UGP2, UTP--glucose-1-phosphate uridylyltransferase, Sus scrofa [P79303]

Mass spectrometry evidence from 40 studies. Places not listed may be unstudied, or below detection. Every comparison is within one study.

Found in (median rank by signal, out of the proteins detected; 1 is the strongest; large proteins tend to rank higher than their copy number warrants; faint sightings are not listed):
- liver	no. 76 of 3700 (2 studies, 72 to 80)
- liver	no. 73 of 1500 (1 study)
- longissimus dorsi muscle	no. 230 of 5100 (1 study)
- anterior pituitary cells	no. 300 of 6400 (1 study)
- pituitary gland	no. 360 of 6400 (1 study)
- skeletal muscle	no. 200 of 1900 (2 studies, 190 to 210)
- endometrium	no. 340 of 5100 (1 study)
- cerebral cortex	no. 460 of 4600 (1 study)
- left ventricle	no. 510 of 5000 (1 study)
- kidney	no. 460 of 3300 (1 study)
- right ventricle	no. 580 of 5000 (1 study)
- vocal fold	no. 320 of 1600 (1 study)
- pancreas	no. 680 of 6500 (2 studies, 600 to 760)
- articular cartilage	no. 190 of 520 (1 study)
- left atrium	no. 640 of 5200 (1 study)
- airway leukocytes	no. 440 of 2400 (1 study)
- duodenum	no. 550 of 3500 (1 study)
- right atrium	no. 690 of 5200 (1 study)
- caudate nucleus	no. 690 of 5100 (1 study)
- lung	no. 670 of 4200 (2 studies, 650 to 680)
- lung	no. 770 of 4600 (1 study)
- oocytes	no. 510 of 1700 (1 study)
- fermented sausage (Sus scrofa with Lactococcus lactis)	no. 550 of 1900 (1 study)
- pancreatic ductal organoids	no. 1200 of 8300 (1 study)
- peripheral blood mononuclear cells	no. 720 of 2800 (1 study)
- lung lower lobe	no. 780 of 3200 (1 study)
- small intestine submucosa	no. 510 of 1300 (1 study)
- skeletal muscle	no. 400 of 780 (1 study)
- heart left ventricle	no. 700 of 2400 (2 studies, 700 to 710)
- lung upper lobe	no. 780 of 2900 (1 study)
- heart	no. 620 of 1600 (2 studies, 560 to 670)
- proximal colon	no. 920 of 3500 (1 study)
- stomach pylorus	no. 870 of 3000 (1 study)
- cecum	no. 970 of 3500 (1 study)
- breast	no. 770 of 2200 (1 study)
- distal colon	no. 950 of 3200 (1 study)
- stomach fundus	no. 930 of 2400 (1 study)
- sperm	no. 860 of 1700 (1 study)
- sperm	no. 840 of 1500 (2 studies, 710 to 980)
- jejunum	no. 810 of 1300 (1 study)
- jejunum (Sus scrofa domesticus with Porcine epidemic diarrhea virus)	no. 840 of 1300 (1 study)
- IPEC-J2 cells	no. 1100 of 2000 (1 study)
- jejunum	no. 1400 of 3500 (1 study)
- IPEC-J2 cells (Sus scrofa with Salmonella enterica)	no. 1200 of 2100 (1 study)
- ileum	no. 1700 of 3300 (1 study)
- artery	no. 1500 of 2100 (1 study)
- granulosa cells	no. 2300 of 3700 (2 studies, 1900 to 2700)

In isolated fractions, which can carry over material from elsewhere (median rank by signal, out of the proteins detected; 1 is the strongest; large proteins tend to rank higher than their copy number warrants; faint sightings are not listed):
- liver, microsomes	no. 19 of 1600 (1 study)
- liver, cytosol	no. 22 of 1300 (1 study)
- liver, microsomes	no. 35 of 1800 (1 study)

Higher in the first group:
- blood plasma of female Yorkshire pigs depleted of abundant proteins, 36 h into the experiment | abdominal sepsis with early APRV vs sham laparotomy | 6.3-fold (n=4)
- longissimus dorsi muscle of small-body Lijiang pigs | 6 months vs 0 months old, small-body Lijiang pigs | 2.1-fold (n=3)

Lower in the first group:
- backfat of Ningxiang barrow pigs | 240 days vs 60 days of age | 1.7-fold (n=3)
- backfat of Ningxiang barrow pigs | 360 days vs 60 days of age | 2.5-fold (n=3)
- skeletal muscle (tibialis cranialis) of 3.5-month-old pigs | Duchenne muscular dystrophy model (DMD exon 52 deletion) vs wild type | 1.8-fold (n=3)